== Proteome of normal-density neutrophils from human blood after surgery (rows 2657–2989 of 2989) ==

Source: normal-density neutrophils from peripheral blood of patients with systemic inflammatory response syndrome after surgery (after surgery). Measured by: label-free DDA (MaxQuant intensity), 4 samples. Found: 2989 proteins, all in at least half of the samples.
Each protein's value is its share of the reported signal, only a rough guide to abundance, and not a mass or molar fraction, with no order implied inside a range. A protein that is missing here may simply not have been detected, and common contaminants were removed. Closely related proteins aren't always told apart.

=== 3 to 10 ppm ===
ARL1 (ADP-ribosylation factor-like protein 1); BCCIP (BRCA2 and CDKN1A-interacting protein); BRAP (BRCA1-associated protein); CLIC4 (Chloride intracellular channel protein 4); CTDP1 (RNA polymerase II subunit A C-terminal domain phosphatase); DIABLO (Diablo IAP-binding mitochondrial protein); IRAK4 (Interleukin-1 receptor-associated kinase 4); IVD (Isovaleryl-CoA dehydrogenase, mitochondrial); MTF1 (Metal regulatory transcription factor 1); PLAU (Urokinase-type plasminogen activator); PRG2 (Bone marrow proteoglycan); PRRC2C (Protein PRRC2C); PSD4 (PH and SEC7 domain-containing protein 4); SIN3A (Paired amphipathic helix protein Sin3a); SQSTM1 (Sequestosome-1); TM9SF2 (Transmembrane 9 superfamily member 2); TNPO2 (Transportin-2); VCPIP1 (Deubiquitinating protein VCPIP1); YLPM1 (YLP motif-containing protein 1).

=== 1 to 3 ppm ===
AAAS (Aladin); ABCA13 (ATP-binding cassette sub-family A member 13); ABCA2 (ATP-binding cassette sub-family A member 2); ABCE1 (ATP-binding cassette sub-family E member 1); ABRAXAS2 (BRISC complex subunit Abraxas 2); ACOT11 (Acyl-coenzyme A thioesterase 11); ACYP1 (Acylphosphatase-1); AGPAT2 (1-acyl-sn-glycerol-3-phosphate acyltransferase beta); ALG2 (Alpha-1,3/1,6-mannosyltransferase ALG2); ANKS1A (Ankyrin repeat and SAM domain-containing protein 1A); ANO6 (Anoctamin-6); ATAD2 (ATPase family AAA domain-containing protein 2); ATP13A1 (Endoplasmic reticulum transmembrane helix translocase); ATXN10 (Ataxin-10); AVL9 (Late secretory pathway protein AVL9 homolog); B3GNT8 (UDP-GlcNAc:betaGal beta-1,3-N-acetylglucosaminyltransferase 8); BACH1 (Transcription regulator protein BACH1); BCLAF1 (Bcl-2-associated transcription factor 1); C16orf54 (Transmembrane protein C16orf54); CAPN2 (Calpain-2 catalytic subunit); CAPN7 (Calpain-7).
CAPRIN1 (Caprin-1); CARD6 (Caspase recruitment domain-containing protein 6); CCDC51 (Mitochondrial potassium channel); CCNDBP1 (Cyclin-D1-binding protein 1); CD2BP2 (CD2 antigen cytoplasmic tail-binding protein 2); CD74 (HLA class II histocompatibility antigen gamma chain); CDK1 (Cyclin-dependent kinase 1); CDK11B/CDK11A (Cyclin-dependent kinase 11B); CELF1 (CUGBP Elav-like family member 1); CEPT1 (Choline/ethanolaminephosphotransferase 1); CETN2 (Centrin-2); CHMP5 (Charged multivesicular body protein 5); CIAO1 (Probable cytosolic iron-sulfur protein assembly protein CIAO1); CKB (Creatine kinase B-type); CLASP1 (CLIP-associating protein 1); CLPB (Mitochondrial disaggregase); CLPP (ATP-dependent Clp protease proteolytic subunit, mitochondrial); CLPTM1L (Lipid scramblase CLPTM1L); COPS7B (COP9 signalosome complex subunit 7b); CREB1 (Cyclic AMP-responsive element-binding protein 1); CREBBP (CREB-binding protein).
CSDE1 (Cold shock domain-containing protein E1); CSTF1 (Cleavage stimulation factor subunit 1); CYTH4 (Cytohesin-4); DBR1 (Lariat debranching enzyme); DCK (Deoxycytidine kinase); DCTD (Deoxycytidylate deaminase); DHX16 (Pre-mRNA-splicing factor ATP-dependent RNA helicase DHX16); DHX36 (ATP-dependent DNA/RNA helicase DHX36); DMXL2 (DmX-like protein 2); DNASE1L1 (Deoxyribonuclease-1-like 1); DNPH1 (5-hydroxymethyl-dUMP N-hydrolase); DPM1 (Dolichol-phosphate mannosyltransferase subunit 1); DPY30 (Protein dpy-30 homolog); ECI1 (Enoyl-CoA delta isomerase 1, mitochondrial); EIF1B (Eukaryotic translation initiation factor 1b); EIF2A (Eukaryotic translation initiation factor 2A); EIF4B (Eukaryotic translation initiation factor 4B); EIF4E2 (Eukaryotic translation initiation factor 4E type 2); ELL (RNA polymerase II elongation factor ELL); EPX (Eosinophil peroxidase); ERG (Transcriptional regulator ERG).
FKBP8 (Peptidyl-prolyl cis-trans isomerase FKBP8); FSCN1 (Fascin); FXR2 (RNA-binding protein FXR2); FYCO1 (FYVE and coiled-coil domain-containing protein 1); GCC2 (GRIP and coiled-coil domain-containing protein 2); GTF2H4 (General transcription factor IIH subunit 4); GTF2I (General transcription factor II-I); HAT1 (Histone acetyltransferase type B catalytic subunit); HBS1L (HBS1-like protein); HDHD5 (Haloacid dehalogenase-like hydrolase domain-containing 5); HPS6 (BLOC-2 complex member HPS6); HSP90AA4P (Putative heat shock protein HSP 90-alpha A4); HSPH1 (Heat shock protein 105 kDa); HTT (Huntingtin); IDH3B (Isocitrate dehydrogenase [NAD] subunit beta, mitochondrial); IDI1 (Isopentenyl-diphosphate Delta-isomerase 1); IFIT1 (Antiviral innate immune response effector IFIT1); IGLC3/IGLC2/IGLC1/… (Immunoglobulin lambda constant 3); IK (Protein Red); IL1RN (Interleukin-1 receptor antagonist protein); ILVBL (2-hydroxyacyl-CoA lyase 2).
INTS10 (Integrator complex subunit 10); INTS7 (Integrator complex subunit 7); IRF2BP2 (Interferon regulatory factor 2-binding protein 2); ISG15 (Ubiquitin-like protein ISG15); ISOC2 (Isochorismatase domain-containing protein 2); LAPTM5 (Lysosomal-associated transmembrane protein 5); LEMD2 (LEM domain-containing protein 2); LMBRD1 (Lysosomal cobalamin transport escort protein LMBD1); LY96 (Lymphocyte antigen 96); MAP2K4 (Dual specificity mitogen-activated protein kinase kinase 4); MAP3K5 (Mitogen-activated protein kinase kinase kinase 5); MBD1 (Methyl-CpG-binding domain protein 1); MBD2 (Methyl-CpG-binding domain protein 2); MCM6 (DNA replication licensing factor MCM6); MEN1 (Menin); METTL9 (Protein-L-histidine N-pros-methyltransferase); MFN2 (Mitofusin-2); MGAT1 (Alpha-1,3-mannosyl-glycoprotein 2-beta-N-acetylglucosaminyltransferase); MKI67 (Proliferation marker protein Ki-67); MROH1 (Maestro heat-like repeat-containing protein family member 1); MTREX (Exosome RNA helicase MTR4).
MYG1 (MYG1 exonuclease); NAA16 (N-alpha-acetyltransferase 16, NatA auxiliary subunit); NADK2 (NAD kinase 2, mitochondrial); NCAPG (Condensin complex subunit 3); NCOA5 (Nuclear receptor coactivator 5); NCOR1 (Nuclear receptor corepressor 1); NDUFA7 (NADH dehydrogenase [ubiquinone] 1 alpha subcomplex subunit 7); NDUFA8 (NADH dehydrogenase [ubiquinone] 1 alpha subcomplex subunit 8); NDUFAB1 (Acyl carrier protein, mitochondrial); NDUFS5 (NADH dehydrogenase [ubiquinone] iron-sulfur protein 5); NDUFV1 (NADH dehydrogenase [ubiquinone] flavoprotein 1, mitochondrial); NIN (Ninein); NNMT (Nicotinamide N-methyltransferase); NPM3 (Nucleoplasmin-3); OAS3 (2'-5'-oligoadenylate synthase 3); ORC3 (Origin recognition complex subunit 3); OSBPL11 (Oxysterol-binding protein-related protein 11); OSBPL2 (Oxysterol-binding protein-related protein 2); PABPC4 (Polyadenylate-binding protein 4); PAF1 (RNA polymerase II-associated factor 1 homolog); PAIP2 (Polyadenylate-binding protein-interacting protein 2).
PARP10 (Protein mono-ADP-ribosyltransferase PARP10); PDLIM5 (PDZ and LIM domain protein 5); PDZD8 (PDZ domain-containing protein 8); PHF1 (PHD finger protein 1); PIP4K2B (Phosphatidylinositol 5-phosphate 4-kinase type-2 beta); PLEKHF2 (Pleckstrin homology domain-containing family F member 2); PMPCB (Mitochondrial-processing peptidase subunit beta); POLD1 (DNA polymerase delta catalytic subunit); POLR2E (DNA-directed RNA polymerases I, II, and III subunit RPABC1); POLR2I (DNA-directed RNA polymerase II subunit RPB9); PPP1R12B (Protein phosphatase 1 regulatory subunit 12B); PPP2R5E (Serine/threonine-protein phosphatase 2A 56 kDa regulatory subunit epsilon isoform); PPP4R2 (Serine/threonine-protein phosphatase 4 regulatory subunit 2); PPT1 (Palmitoyl-protein thioesterase 1); PRUNE2 (Protein prune homolog 2); PTDSS1 (Phosphatidylserine synthase 1); PTGES2 (Prostaglandin E synthase 2); PTPN9 (Tyrosine-protein phosphatase non-receptor type 9); PTRH2 (Peptidyl-tRNA hydrolase 2, mitochondrial); RAB4B (Ras-related protein Rab-4B); RABGGTB (Geranylgeranyl transferase type-2 subunit beta).
RAVER1 (Ribonucleoprotein PTB-binding 1); RBM26 (RNA-binding protein 26); RNF13 (E3 ubiquitin-protein ligase RNF13); RNF149 (E3 ubiquitin-protein ligase RNF149); RPAP3 (RNA polymerase II-associated protein 3); RRM1 (Ribonucleoside-diphosphate reductase large subunit); RRP8 (Ribosomal RNA-processing protein 8); RSRC2 (Arginine/serine-rich coiled-coil protein 2); SBF1 (Myotubularin-related protein 5); SCAMP3 (Secretory carrier-associated membrane protein 3); SDR39U1 (Epimerase family protein SDR39U1); SEL1L (Protein sel-1 homolog 1); SELENOH (Selenoprotein H); SETD3 (Actin-histidine N-methyltransferase); SH2D3C (SH2 domain-containing protein 3C); SHOC2 (Leucine-rich repeat protein SHOC-2); SLC12A6 (Solute carrier family 12 member 6); SLC4A1AP (Kanadaptin); SLC4A2 (Anion exchange protein 2); SLPI (Antileukoproteinase); SMARCD2 (SWI/SNF-related matrix-associated actin-dependent regulator of chromatin subfamily D member 2).
SMIM24 (Small integral membrane protein 24); SNUPN (Snurportin-1); SNW1 (SNW domain-containing protein 1); SOWAHD (Ankyrin repeat domain-containing protein SOWAHD); SPAST (Spastin); SPC24 (Kinetochore protein Spc24); SPNS3 (Protein spinster homolog 3); SSR1 (Translocon-associated protein subunit alpha); STAM (Signal transducing adapter molecule 1); SULF2 (Extracellular sulfatase Sulf-2); SUMF2 (Inactive C-alpha-formylglycine-generating enzyme 2); SUPT6H (Transcription elongation factor SPT6); TAF6 (Transcription initiation factor TFIID subunit 6); TCOF1 (Treacle protein); THOC5 (THO complex subunit 5); THUMPD1 (THUMP domain-containing protein 1); TIMM13 (Mitochondrial import inner membrane translocase subunit Tim13); TIMM44 (Mitochondrial import inner membrane translocase subunit TIM44); TMED4 (Transmembrane emp24 domain-containing protein 4); TMEM192 (Transmembrane protein 192); TMUB2 (Transmembrane and ubiquitin-like domain-containing protein 2).
TOMM22 (Mitochondrial import receptor subunit TOM22 homolog); TOMM40 (Mitochondrial import receptor subunit TOM40 homolog); TRAF6 (TNF receptor-associated factor 6); TRAP1 (Heat shock protein 75 kDa, mitochondrial); TSFM (Elongation factor Ts, mitochondrial); TTC1 (Tetratricopeptide repeat protein 1); TUBB2B/TUBB2A (Tubulin beta-2B chain); TUT7 (Terminal uridylyltransferase 7); TWF1 (Twinfilin-1); UBXN4 (UBX domain-containing protein 4); UPF2 (Regulator of nonsense transcripts 2); UQCRFS1 (Cytochrome b-c1 complex subunit Rieske, mitochondrial); USP48 (Ubiquitin carboxyl-terminal hydrolase 48); VPS13A (Intermembrane lipid transfer protein VPS13A); WDR12 (Ribosome biogenesis protein WDR12); WDR77 (Methylosome protein WDR77); WDR91 (WD repeat-containing protein 91); XPO5 (Exportin-5); ZBTB7B (Zinc finger and BTB domain-containing protein 7B); ZC3H15 (Zinc finger CCCH domain-containing protein 15); ZCCHC8 (Zinc finger CCHC domain-containing protein 8).
ZDHHC18 (Palmitoyltransferase ZDHHC18).

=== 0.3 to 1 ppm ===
AFTPH (Aftiphilin); AHNAK (Neuroblast differentiation-associated protein AHNAK); ALDH1B1 (Aldehyde dehydrogenase X, mitochondrial); APOB (Apolipoprotein B-100); ARFGAP1 (ADP-ribosylation factor GTPase-activating protein 1); ARFGAP2 (ADP-ribosylation factor GTPase-activating protein 2); ARFGEF2 (Brefeldin A-inhibited guanine nucleotide-exchange protein 2); ARHGAP18 (Rho GTPase-activating protein 18); ARIH1 (E3 ubiquitin-protein ligase ARIH1); ATP6AP2 (Renin receptor).
BAG4 (BAG family molecular chaperone regulator 4); BIRC6 (Dual E2 ubiquitin-conjugating enzyme/E3 ubiquitin-protein ligase BIRC6); BLOC1S2 (Biogenesis of lysosome-related organelles complex 1 subunit 2); BLOC1S6 (Biogenesis of lysosome-related organelles complex 1 subunit 6); BORCS6 (BLOC-1-related complex subunit 6); CES1 (Liver carboxylesterase 1); COG4 (Conserved oligomeric Golgi complex subunit 4); CSNK1G2/CSNK1G3 (Casein kinase I isoform gamma-2); CSTF3 (Cleavage stimulation factor subunit 3); DDX21 (Nucleolar RNA helicase 2).
DICER1 (Endoribonuclease Dicer); DNAH10 (Dynein axonemal heavy chain 10); EIF2D (Eukaryotic translation initiation factor 2D); EMC7 (Endoplasmic reticulum membrane protein complex subunit 7); ERGIC3 (Endoplasmic reticulum-Golgi intermediate compartment protein 3); EVL (Ena/VASP-like protein); FAF2 (FAS-associated factor 2); FCGR2A (Low affinity immunoglobulin gamma Fc region receptor II-a); FSTL3 (Follistatin-related protein 3); GALM (Galactose mutarotase).
GALNT7 (N-acetylgalactosaminyltransferase 7); GOLGA4 (Golgin subfamily A member 4); GOLGA5 (Golgin subfamily A member 5); GOLGB1 (Golgin subfamily B member 1); GOSR1 (Golgi SNAP receptor complex member 1); GOSR2 (Golgi SNAP receptor complex member 2); HCCS (Holocytochrome c-type synthase); HSPBP1 (Hsp70-binding protein 1); KDM1A (Lysine-specific histone demethylase 1A); KIF11 (Kinesin-like protein KIF11).
KIF2A (Kinesin-like protein KIF2A); KMT2D (Histone-lysine N-methyltransferase 2D); LARP7 (La-related protein 7); LGALSL (Galectin-related protein); MCCC2 (Methylcrotonoyl-CoA carboxylase beta chain, mitochondrial); MDC1 (Mediator of DNA damage checkpoint protein 1); MRPL47 (Large ribosomal subunit protein uL29m); MTFP1 (Mitochondrial fission process protein 1); NCAPH (Condensin complex subunit 2); NDUFA12 (NADH dehydrogenase [ubiquinone] 1 alpha subcomplex subunit 12).
NDUFS8 (NADH dehydrogenase [ubiquinone] iron-sulfur protein 8, mitochondrial); NHSL2 (NHS-like protein 2); NUP37 (Nucleoporin Nup37); OAT (Ornithine aminotransferase, mitochondrial); OVCA2 (Esterase OVCA2); PDE12 (2',5'-phosphodiesterase 12); PELP1 (Proline-, glutamic acid- and leucine-rich protein 1); PF4/PF4V1 (Platelet factor 4); PHF6 (PHD finger protein 6); PPIG (Peptidyl-prolyl cis-trans isomerase G).
PPP1R12C (Protein phosphatase 1 regulatory subunit 12C); PPP4R3B (Serine/threonine-protein phosphatase 4 regulatory subunit 3B); PREX2 (Phosphatidylinositol 3,4,5-trisphosphate-dependent Rac exchanger 2 protein); PRR14L (Protein PRR14L); RANBP9 (Ran-binding protein 9); RDX (Radixin); RHOT2 (Mitochondrial Rho GTPase 2); RPL19 (Large ribosomal subunit protein eL19); RTF1 (RNA polymerase-associated protein RTF1 homolog); SERPINB9 (Serpin B9).
SLC25A6/SLC25A4 (ADP/ATP translocase 3); SNRPC (U1 small nuclear ribonucleoprotein C); SPAG7 (Sperm-associated antigen 7); SYNJ2 (Synaptojanin-2); TDP1 (Tyrosyl-DNA phosphodiesterase 1); TFG (Protein TFG); TM6SF1 (Transmembrane 6 superfamily member 1); TMF1 (TATA element modulatory factor); TOP2A (DNA topoisomerase 2-alpha); TRMT10C (tRNA methyltransferase 10 homolog C).
TXLNA (Alpha-taxilin); TYROBP (TYRO protein tyrosine kinase-binding protein); UBE2G1 (Ubiquitin-conjugating enzyme E2 G1); UBE2O ((E3-independent) E2 ubiquitin-conjugating enzyme); UBE4B (Ubiquitin conjugation factor E4 B); UGCG (Ceramide glucosyltransferase); ZNF638 (Zinc finger protein 638); ZPR1 (Zinc finger protein ZPR1).

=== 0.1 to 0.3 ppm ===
ARHGAP27 (Rho GTPase-activating protein 27); ARMCX3 (Armadillo repeat-containing X-linked protein 3); DCTPP1 (dCTP pyrophosphatase 1); DYNC1LI2 (Cytoplasmic dynein 1 light intermediate chain 2); EMC3 (ER membrane protein complex subunit 3); IDH3G (Isocitrate dehydrogenase [NAD] subunit gamma, mitochondrial); ISCU (Iron-sulfur cluster assembly enzyme ISCU); LYAR (Cell growth-regulating nucleolar protein); PDIA5 (Protein disulfide-isomerase A5); POGZ (Pogo transposable element with ZNF domain); SUGP1 (SURP and G-patch domain-containing protein 1); VIRMA (Protein virilizer homolog).

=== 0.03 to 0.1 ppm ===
ABAT (4-aminobutyrate aminotransferase, mitochondrial); MRPS27 (Small ribosomal subunit protein mS27); PSIP1 (PC4 and SFRS1-interacting protein).